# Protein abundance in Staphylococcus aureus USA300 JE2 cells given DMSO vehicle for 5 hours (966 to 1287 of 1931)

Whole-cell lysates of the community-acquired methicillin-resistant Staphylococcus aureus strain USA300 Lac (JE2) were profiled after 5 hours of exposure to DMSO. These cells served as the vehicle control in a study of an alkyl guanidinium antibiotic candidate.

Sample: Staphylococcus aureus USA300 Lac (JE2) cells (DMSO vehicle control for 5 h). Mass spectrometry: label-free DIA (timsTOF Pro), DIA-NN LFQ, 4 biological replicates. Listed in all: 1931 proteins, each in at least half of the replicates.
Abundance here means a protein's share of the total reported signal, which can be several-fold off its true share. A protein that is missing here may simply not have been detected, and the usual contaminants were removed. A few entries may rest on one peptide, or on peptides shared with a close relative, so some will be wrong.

gene name,description,share (ppm)
SAUSA300_1050,dITP/XTP pyrophosphatase,140
SAUSA300_2490,"Regulatory protein, TetR family",140
SAUSA300_1175,Uncharacterized protein,140
SAUSA300_0107,Na/Pi cotransporter family protein,140
SAUSA300_2578,Putative phage infection protein,140
SAUSA300_2447,DUF2188 domain-containing protein,140
SAUSA300_1848,Nucleoside triphosphate/diphosphate phosphatase,140
SAUSA300_2143,DUF2273 domain-containing protein,140
SAUSA300_0701,Carboxyltransferase domain-containing protein,140
SAUSA300_1556,Putative GTP-binding protein,140
SAUSA300_1258,Tautomerase,140
SAUSA300_1344,Putative DNA replication protein DnaD,140
SAUSA300_0172,Uncharacterized protein,140
rnz,Ribonuclease Z,130
dapH,"2,3,4,5-tetrahydropyridine-2,6-dicarboxylate N-acetyltransferase",130
SAUSA300_2351,Zn-binding lipoprotein adcA-like protein,130
pbp4,Penicillin-binding protein 4,130
SAUSA300_0330,Putative transport protein SgaT,130
SAUSA300_1579,Cysteine desulfurase,130
rsmI,Ribosomal RNA small subunit methyltransferase I,130
SAUSA300_1172,"Peptidase, M16 family",130
glpQ,Glycerophosphoryl diester phosphodiesterase,130
dabA,Probable inorganic carbon transporter subunit DabA,130
SAUSA300_0437,Lipoprotein,130
murI,Glutamate racemase,130
arlR,Response regulator ArlR,130
SAUSA300_1516,"ABC transporter, ATP-binding protein",130
SAUSA300_1023,16S rRNA (Guanine(966)-N(2))-methyltransferase RsmD,130
hflX,GTPase HflX,130
hrcA,Heat-inducible transcription repressor HrcA,130
SAUSA300_1740,DUF4352 domain-containing protein,130
xerD,Tyrosine recombinase XerD,130
SAUSA300_0427,MpsC domain-containing protein,130
SAUSA300_0137,"Transcriptional regulator, GntR family",130
SAUSA300_2576,Mannitol-specific phosphotransferase enzyme IIA component,130
SAUSA300_2260,Inositol monophosphatase family protein,130
SAUSA300_1795,UPF0342 protein SAUSA300_1795,130
ctpA,Probable CtpA-like serine protease,130
SAUSA300_0602,Uncharacterized protein,130
SAUSA300_1298,Putative XpaC protein,130
SAUSA300_0463,Initiation-control protein YabA,130
topB,DNA topoisomerase 3,130
mraZ,Transcriptional regulator MraZ,130
msrA,Peptide methionine sulfoxide reductase MsrA,130
SAUSA300_2485,Methylated-DNA--protein-cysteine methyltransferase,120
dnaG,DNA primase,120
SAUSA300_0985,Glutaredoxin domain-containing protein,120
SAUSA300_2218,Staphylococcal accessory regulator,120
SAUSA300_0225,Probable acetyl-CoA acyltransferase,120
SAUSA300_1208,Uncharacterized protein,120
est,Carboxylesterase,120
recR,Recombination protein RecR,120
SAUSA300_2236,Acyl-CoA dehydrogenase,120
SAUSA300_1671,HAD family hydrolase,120
SAUSA300_0301,TIGR01741 family protein,120
purK,N5-carboxyaminoimidazole ribonucleotide synthase,120
SAUSA300_1510,5-formyltetrahydrofolate cyclo-ligase,120
SAUSA300_2431,Putative helicase,120
SAUSA300_0798,Lipoprotein,120
lacG,6-phospho-beta-galactosidase,120
SAUSA300_1226,Homoserine dehydrogenase,120
speG,Spermidine N(1)-acetyltransferase,120
menE,2-succinylbenzoate--CoA ligase,120
tagA,N-acetylglucosaminyldiphosphoundecaprenol N-acetyl-beta-D-mannosaminyltransferase,120
SAUSA300_2287,Putative membrane protein,120
mutS2,Endonuclease MutS2,120
glcB,PTS system glucoside-specific EIICBA component,120
moaC,Cyclic pyranopterin monophosphate synthase,120
nuc,Thermonuclease,120
sdhC,"Succinate dehydrogenase, cytochrome b-558 subunit",120
SAUSA300_0356,Cyclase family protein,120
SAUSA300_0979,Thiamine ABC transporter permease,120
nreB,Oxygen sensor histidine kinase NreB,120
SAUSA300_1906,DUF4097 domain-containing protein,120
xseA,Exodeoxyribonuclease 7 large subunit,120
SAUSA300_1458,Glyoxalase family protein,120
scpB,Segregation and condensation protein B,120
SAUSA300_1852,"Putative ABC transporter, ATP-binding protein",120
SAUSA300_0732,YigZ family protein,120
recD2,ATP-dependent RecD-like DNA helicase,120
SAUSA300_1785,Putative ABC transporter protein EcsB,120
vga,"ABC transporter, ATP-binding protein",120
nfrA,NADPH-dependent oxidoreductase,110
SAUSA300_0795,Putative thioredoxin,110
lgt,Phosphatidylglycerol--prolipoprotein diacylglyceryl transferase,110
arsR,"Transcriptional repressor, ArsR family",110
SAUSA300_1565,Putative urea amidolyase,110
SAUSA300_0675,Uncharacterized protein,110
miaA,tRNA dimethylallyltransferase,110
SAUSA300_0518,NYN domain-containing protein,110
SAUSA300_0725,Bacillithiol system redox-active protein YtxJ,110
fdhD,Sulfur carrier protein FdhD,110
SAUSA300_2377,Glycerate kinase,110
SAUSA300_0534,Amidohydrolase,110
SAUSA300_0952,Aminotransferase,110
SAUSA300_1349,"Glycosyl transferase, group 1 family protein",110
SAUSA300_2332,Heat shock protein,110
SAUSA300_1272,Uncharacterized protein,110
SAUSA300_1184,Thiamine-binding protein domain-containing protein,110
SAUSA300_1174,DUF3388 domain-containing protein,110
SAUSA300_2547,HTH-type transcriptional regulator,110
rumA,"RNA methyltransferase, TrmA family",110
purN,Phosphoribosylglycinamide formyltransferase,110
SAUSA300_2394,YdhG-like domain-containing protein,110
SAUSA300_2504,Acyltransferase,110
SAUSA300_1455,"Transcriptional regulator, AraC family",110
mfd,Transcription-repair-coupling factor,110
fur,Ferric uptake regulation protein,110
SAUSA300_2503,Secretory antigen SsaA,110
clfB,Clumping factor B,110
ctsR,Transcriptional regulator CtsR,110
SAUSA300_2513,NmrA-like domain-containing protein,110
SAUSA300_2148,Alpha/beta hydrolase,110
SAUSA300_1651,CBS domain protein,110
SAUSA300_0943,"Acetyltransferase, GNAT family family",110
SAUSA300_0651,CHAP domain family,110
cdd,Cytidine deaminase,110
SAUSA300_0198,Sce7725 family protein,110
SAUSA300_1987,"Hydrolase, carbon-nitrogen family",100
hsdS,"Type I restriction-modification enzyme, S subunit",100
SAUSA300_0349,DUF1398 domain-containing protein,100
SAUSA300_2554,Sulfite reductase flavoprotein,100
whiA,Probable cell division protein WhiA,100
SAUSA300_0483,Tetrapyrrole methylase family protein,100
trmR,tRNA 5-hydroxyuridine methyltransferase,100
SAUSA300_0665,"Acetyltransferase, GNAT family",100
rnmV,Ribonuclease M5,100
ybaK,Cys-tRNA(Pro)/Cys-tRNA(Cys) deacylase,100
SAUSA300_0046,Uncharacterized protein,100
SAUSA300_1623,Uncharacterized protein,100
SAUSA300_1524,CBS domain pair protein,100
SAUSA300_2383,Amino acid permease,100
SAUSA300_1700,Polysaccharide biosynthesis protein,100
fadD,Acyl-CoA dehydrogenase FadD,100
oppA,"Oligopeptide ABC transporter, substrate-binding protein",100
rsmG,Ribosomal RNA small subunit methyltransferase G,100
SAUSA300_1434,"PhiSLT ORF104a-like protein, repressor",100
SAUSA300_1850,Metal-dependent hydrolase,100
SAUSA300_0667,UPF0178 protein SAUSA300_0667,100
ugtP,Processive diacylglycerol beta-glucosyltransferase,99
SAUSA300_2404,Glutamate synthase domain-containing protein,99
SAUSA300_2265,Putative amino acid permease,99
ribH,"6,7-dimethyl-8-ribityllumazine synthase",99
SAUSA300_0958,Transcriptional regulator,98
SAUSA300_1116,Thiamine diphosphokinase,98
glcT,Protein GlcT,98
SAUSA300_2378,Uncharacterized protein,98
graS,Sensor protein kinase GraS,97
SAUSA300_0027,Uncharacterized protein,97
SAUSA300_2159,Aldo/keto reductase family protein,97
nagE,"Phosphotransferase system, N-acetylglucosamine-specific IIBC component",97
SAUSA300_2080,Uncharacterized protein,97
glpP,Glycerol uptake operon antiterminator regulatory protein,97
SAUSA300_0830,DUF1027 domain-containing protein,97
SAUSA300_0316,ROK family protein,96
SAUSA300_0840,Disulfide oxidoreductase,96
SAUSA300_0831,Cytosolic protein,96
asd,Aspartate-semialdehyde dehydrogenase,96
SAUSA300_2087,Peptidase M20 domain-containing protein 2,95
SAUSA300_0755,Glycolytic operon regulator,95
SAUSA300_0299,TIGR01741 family protein,95
esxA,Type VII secretion system extracellular protein A,95
gtfA,UDP-N-acetylglucosamine--peptide N-acetylglucosaminyltransferase GtfA subunit,94
SAUSA300_1537,Ribosomal RNA small subunit methyltransferase E,94
SAUSA300_2206,Uncharacterized protein,94
SAUSA300_0644,NAD-dependent epimerase/dehydratase domain-containing protein,93
SAUSA300_0086,Uncharacterized protein,93
glpT,Glycerol-3-phosphate transporter,93
SAUSA300_2316,"Acetyltransferase, GNAT family",93
SAUSA300_0631,Putative nucleoside transporter,93
SAUSA300_1734,Uncharacterized protein,92
moaD,Molybdopterin synthase sulfur carrier subunit,92
SAUSA300_1040,Cell division protein ZapA,92
SAUSA300_1573,Putative pre-16S rRNA nuclease,92
SAUSA300_0394,FAD/NAD(P)-binding Rossmann fold Superfamily,92
phoR,Sensor protein kinase WalK,92
SAUSA300_0828,5'-nucleotidase family protein,91
SAUSA300_2040,Putative membrane protein,91
gntK,Gluconate kinase,91
SAUSA300_1199,Putative aluminium resistance protein,91
SAUSA300_0647,Putative hemin import ATP-binding protein HrtA,91
SAUSA300_2358,"ABC transporter, permease protein",91
SAUSA300_0298,TIGR01741 family protein,90
SAUSA300_2106,Mannitol-specific phosphotransferase enzyme IIA component,90
SAUSA300_1437,PhiSLT ORF204-like protein,90
SAUSA300_1802,Uncharacterized protein,90
SAUSA300_0382,Sodium:dicarboxylate symporter family protein,90
ecfA2,Energy-coupling factor transporter ATP-binding protein EcfA2,90
SAUSA300_0576,Putative Pyridine nucleotide-disulphide oxidoreductase,90
sufT,Fe-S protein maturation auxiliary factor SufT,90
SAUSA300_2446,RelA/SpoT domain-containing protein,89
hptR,Transcriptional regulatory protein HptR,89
nrdR,Transcriptional repressor NrdR,89
SAUSA300_2289,DUF805 domain-containing protein,89
fruB,Tagatose-6-phosphate kinase,89
SAUSA300_1492,Putative lipoprotein,88
SAUSA300_1182,"Pyruvate ferredoxin oxidoreductase, alpha subunit",88
SAUSA300_0325,Glycine cleavage H-protein,88
SAUSA300_2042,HMA domain-containing protein,88
rsfS,Ribosomal silencing factor RsfS,88
SAUSA300_1566,Carboxyltransferase domain-containing protein,88
SAUSA300_2297,Uncharacterized protein,87
SAUSA300_1351,Zinc metallopeptidase,87
SAUSA300_0788,Nitroreductase family protein,87
SAUSA300_2299,"Multidrug resistance protein A, drug resistance transporter",86
moaE,"Molybdopterin converting factor, subunit 2",86
acuA,Acetoin utilization protein AcuA,86
SAUSA300_2352,Putative mRNA interferase YoeB,85
addB,ATP-dependent helicase/deoxyribonuclease subunit B,85
pyrE,Orotate phosphoribosyltransferase,85
menA,"1,4-dihydroxy-2-naphthoate octaprenyltransferase",85
SAUSA300_2269,Uncharacterized protein,85
mnhA1,Na(+)/H(+) antiporter subunit A1,84
rplN,Large ribosomal subunit protein uL14,84
ptpB,Low molecular weight protein-tyrosine-phosphatase PtpB,83
SAUSA300_0303,Putative lipoprotein,83
SAUSA300_1170,"Transcriptional regulator, GntR family",83
SAUSA300_1662,"Aminotransferase, class V",83
rpoZ,DNA-directed RNA polymerase subunit omega,82
SAUSA300_1238,UPF0291 protein SAUSA300_1238,82
SAUSA300_0314,Sodium:solute symporter family protein,82
SAUSA300_2215,Glyoxalase-like domain-containing protein,82
SAUSA300_0839,NIF system FeS cluster assembly NifU C-terminal domain-containing protein,82
SAUSA300_0041,ACP synthase,81
SAUSA300_1699,Pseudouridine synthase,81
SAUSA300_0687,Putative hemolysin,81
SAUSA300_1064,"Transporter, TRAP family",80
dinG,3'-5' exonuclease DinG,80
estA,S-formylglutathione hydrolase,80
purQ,Phosphoribosylformylglycinamidine synthase subunit PurQ,80
SAUSA300_2348,Uncharacterized protein,80
SAUSA300_2461,Glyoxalase family protein,80
folK,2-amino-4-hydroxy-6-hydroxymethyldihydropteridine diphosphokinase,79
SAUSA300_0451,"Acetyltransferase, GNAT family",79
sbi,Immunoglobulin-binding protein Sbi,79
oppD,"Oligopeptide ABC transporter, ATP-binding protein",79
SAUSA300_0353,ABC-2 transporter permease,79
SAUSA300_2005,tRNA threonylcarbamoyladenosine biosynthesis protein TsaE,79
pyrF,Orotidine 5'-phosphate decarboxylase,79
SAUSA300_2349,Formate/nitrite transporter family protein,79
walK,Sensor protein kinase WalK,78
addA,ATP-dependent helicase/nuclease subunit A,78
mutL,DNA mismatch repair protein MutL,78
SAUSA300_1976,Probable succinyl-diaminopimelate desuccinylase,78
SAUSA300_2522,DUF4176 domain-containing protein,78
SAUSA300_1161,Ribosomal protein L7Ae,78
SAUSA300_2548,Metallo-beta-lactamase domain-containing protein,78
esaA,Type VII secretion system accessory factor EsaA,77
moaA,"GTP 3',8-cyclase",77
fhuA,Ferrichrome transport ATP-binding protein fhuA,77
SAUSA300_0339,Luciferase-like domain-containing protein,76
holA,"DNA polymerase III, delta subunit",76
efb,Fibrinogen-binding protein,76
ureG,Urease accessory protein UreG,76
SAUSA300_2077,Uncharacterized protein,76
ecfA1,Energy-coupling factor transporter ATP-binding protein EcfA1,76
SAUSA300_1254,Putative membrane protein,76
SAUSA300_0847,Thioesterase domain-containing protein,76
SAUSA300_2631,Putative N-acetyltransferase,75
SAUSA300_1980,"Acetyltransferase, GNAT family",75
murQ,N-acetylmuramic acid 6-phosphate etherase,75
cls,Cardiolipin synthase,75
SAUSA300_0361,ParB-like partition protein,74
hemD,Uroporphyrinogen-III synthase,74
SAUSA300_0938,Uncharacterized protein,74
SAUSA300_1599,UPF0735 ACT domain-containing protein SAUSA300_1599,74
fmhA,Aminoacyltransferase FemA,74
SAUSA300_2156,Lactose phosphotransferase system repressor,73
oppC,"Oligopeptide ABC transporter, permease protein",73
SAUSA300_0700,Aminodeoxychorismate lyase,73
SAUSA300_1846,Aromatic acid exporter family protein,73
SAUSA300_2543,Signal transduction protein TRAP,73
gtfB,UDP-N-acetylglucosamine--peptide N-acetylglucosaminyltransferase stabilizing protein GtfB,72
SAUSA300_2592,DoxX family protein,72
SAUSA300_1342,YpoC-like domain-containing protein,72
SAUSA300_1018,SCP-like extracellular protein,72
SAUSA300_0746,TPR domain protein,72
gntP,Gluconate permease,72
SAUSA300_1667,Putative glycerophosphoryl diester phosphodiesterase,72
SAUSA300_2350,Activator of Hsp90 ATPase homologue 1/2-like C-terminal domain-containing protein,71
SAUSA300_0740,HD domain-containing protein,71
SAUSA300_1905,Peptidase C45 hydrolase domain-containing protein,70
SAUSA300_2515,HTH-type transcriptional regulator SAUSA300_2515,70
SAUSA300_1372,Helicase Helix-turn-helix domain-containing protein,70
arcC3,Carbamate kinase 3,70
SAUSA300_0097,DNA2/NAM7 helicase-like C-terminal domain-containing protein,69
SAUSA300_1004,Uncharacterized protein,69
metE,5-methyltetrahydropteroyltriglutamate--homocysteine methyltransferase,69
SAUSA300_2070,Threonylcarbamoyl-AMP synthase,69
SAUSA300_0226,3-hydroxyacyl-CoA dehydrogenase,69
azoR,FMN-dependent NADH:quinone oxidoreductase,69
SAUSA300_1803,Staphylococcal protein,69
arlS,Signal transduction histidine-protein kinase ArlS,68
dltB,Teichoic acid D-alanyltransferase,68
ecfT,Energy-coupling factor transporter transmembrane protein EcfT,68
SAUSA300_2593,Flavin reductase like domain-containing protein,68
SAUSA300_2516,"Oxidoreductase, short chain dehydrogenase/reductase family",67
sdaAA,L-serine dehydratase,67
mgt,Monofunctional glycosyltransferase,67
crtQ,"4,4'-diaponeurosporenoate glycosyltransferase",67
SAUSA300_2579,N-acetylmuramoyl-L-alanine amidase domain protein,67
tag,DNA-3-methyladenine glycosidase,67
recJ,Single-stranded-DNA-specific exonuclease RecJ,67
SAUSA300_0215,Isoprenylcysteine carboxyl methyltransferase family protein,67
SAUSA300_0730,Uncharacterized membrane protein SAUSA300_0730,67
SAUSA300_0771,"Acetyltransferase, GNAT family",66
SAUSA300_2450,DedA family protein,66
SAUSA300_0439,Uncharacterized protein,66
smpB,SsrA-binding protein,66
SAUSA300_1847,Putative multidrug export ATP-binding/permease protein SAUSA300_1847,66
SAUSA300_0565,UPF0382 membrane protein SAUSA300_0565,66
SAUSA300_1224,Uncharacterized protein,65
scpA,Segregation and condensation protein A,65
SAUSA300_0679,Uncharacterized protein,65
cap5P,Capsular polysaccharide biosynthesis protein Cap5P,65
SAUSA300_0825,Probable nitronate monooxygenase,65
copB,Probable copper-transporting P-type ATPase B,65
recX,Regulatory protein RecX,65
SAUSA300_0406,Putative restriction/modification system specificity protein,64
SAUSA300_0340,FMN-dependent NADPH-azoreductase,64
sbcC,Nuclease SbcCD subunit C,64
aroD,3-dehydroquinate dehydratase,64